pqqB – Coenzyme PQQ synthesis protein B in Pseudomonas putida

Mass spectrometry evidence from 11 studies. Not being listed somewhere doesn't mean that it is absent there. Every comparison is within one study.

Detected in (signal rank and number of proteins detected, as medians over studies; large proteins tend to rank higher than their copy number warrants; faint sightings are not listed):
• cultured cells	#1200 of 2100 (10 studies, middle half 1000 to 1200)

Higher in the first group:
• 24 h vs 8 h in deepwell plates [Pseudomonas putida KT2440 engineered strain 2595]: 2-fold (n=3)
• 48 h vs 8 h in deepwell plates [Pseudomonas putida KT2440 engineered strain 2595]: 2.4-fold (n=3)

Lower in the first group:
• L-malate added to D-alanine vs D-alanine alone [engineered Pseudomonas putida KT2440 strain grown in M9 minimal medium]: 1.7-fold (n=3)
• isoprenol vs no isoprenol [Pseudomonas putida KT2440 strain HGL0496 cultured in M9 glucose medium]: 4.1-fold (n=3)
• isoprenol vs no isoprenol [Pseudomonas putida KT2440 strain HGL0500 cultured in M9 glucose medium]: 5.2-fold (n=3)
• isoprenol vs no isoprenol [Pseudomonas putida KT2440 strain HGL0638 cultured in M9 glucose medium]: 3-fold (n=3)
• acetate vs glucose as carbon source [Pseudomonas putida KT2440 wild-type strain cultures]: 8-fold (n=3)
• CRISPRi of PP_0812, PP_0815 vs control strain [Pseudomonas putida KT2440 isoprenol-producing CRISPRi strains]: 4.6-fold (n=3)
• CRISPRi of PP_0812, PP_4189 vs control strain [Pseudomonas putida KT2440 isoprenol-producing CRISPRi strains]: 7.2-fold (n=3)
• CRISPRi of PP_0813, PP_0814, PP_1769 vs control strain [Pseudomonas putida KT2440 isoprenol-producing CRISPRi strains]: 11-fold (n=3)
• CRISPRi of PP_0813, PP_0814 vs control strain [Pseudomonas putida KT2440 isoprenol-producing CRISPRi strains]: 5-fold (n=3)
• CRISPRi PP_0368+PP_0437 vs control strain [Pseudomonas putida KT2440 CRISPRi strains engineered for isoprenol production]: 2.4-fold (n=3)
• CRISPRi PP_0368+PP_0528+PP_0812 vs control strain [Pseudomonas putida KT2440 CRISPRi strains engineered for isoprenol production]: 4.6-fold (n=3)
• CRISPRi PP_0368+PP_0751+PP_0812+PP_0815 vs control strain [Pseudomonas putida KT2440 CRISPRi strains engineered for isoprenol production]: 3.3-fold (n=3)
• CRISPRi PP_0368+PP_0751+PP_0812 vs control strain [Pseudomonas putida KT2440 CRISPRi strains engineered for isoprenol production]: 2.9-fold (n=3); this study has 19 more such comparisons
• acetate-evolved clone vs parental strain, both grown in 100 mM acetate [genome-reduced Pseudomonas putida KT2440 SEM1.4 cells grown on acetate minimal medium]: 3-fold (n=4)